Title: Ceramide transfer protein (CERT1) in Bos taurus [Q9GKI7]

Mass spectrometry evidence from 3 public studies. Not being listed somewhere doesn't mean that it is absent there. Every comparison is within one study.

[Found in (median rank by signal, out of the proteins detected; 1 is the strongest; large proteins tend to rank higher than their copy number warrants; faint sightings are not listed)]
- kidney; #1800 of 5200 (1 study)
- blastocyst; #1500 of 2300 (1 study)

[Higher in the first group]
- heat inactivation after EV depletion vs heat inactivation before EV depletion [small extracellular vesicles isolated by ultracentrifugation from foetal bovine serum]: 1.5-fold (n=3)